PURU2 Formyltetrahydrofolate deformylase 2, mitochondrial, Arabidopsis thaliana [F4JP46]

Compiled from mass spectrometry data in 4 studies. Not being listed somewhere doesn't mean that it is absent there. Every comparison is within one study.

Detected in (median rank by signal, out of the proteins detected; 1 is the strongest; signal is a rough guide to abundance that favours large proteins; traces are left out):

  whole plant: no. 4600 of 10000 (1 study)

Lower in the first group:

  seedlings of Arabidopsis thaliana Col-0; 150 mM NaCl for 2 days vs untreated, in Col-0: quantified only in Col-0 control (n=3)
  12-day-old Arabidopsis thaliana seedlings; snap33-1 mutant vs wild type: 330-fold (n=3)

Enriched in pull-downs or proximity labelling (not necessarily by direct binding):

  streptavidin pull-downs from 7-day-old Arabidopsis thaliana seedlings expressing TurboID-Venus-ROP6 vs streptavidin pull-downs from 7-day-old Arabidopsis thaliana seedlings expressing TurboID-YFP; TurboID-ROP6 pull-down vs TurboID-YFP alone, both mock-treated: quantified only in ROP6 mock (n=3)